## ganab, Glucosidase, alpha in Danio rerio

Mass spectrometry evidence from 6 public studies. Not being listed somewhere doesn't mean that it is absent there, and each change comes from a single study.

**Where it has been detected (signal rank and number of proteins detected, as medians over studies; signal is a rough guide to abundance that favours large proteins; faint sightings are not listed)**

embryo | no. 840 of 7700 (1 study)
larva | no. 660 of 3700 (2 studies, 600 to 720)
atrium | no. 1200 of 5300 (1 study)
larval trunk | no. 1300 of 5700 (1 study)
ventricle | no. 1400 of 5000 (1 study)

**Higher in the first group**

bbs1 knockout vs wild type, in whole eyes of adult zebrafish: 3.7× (n=4)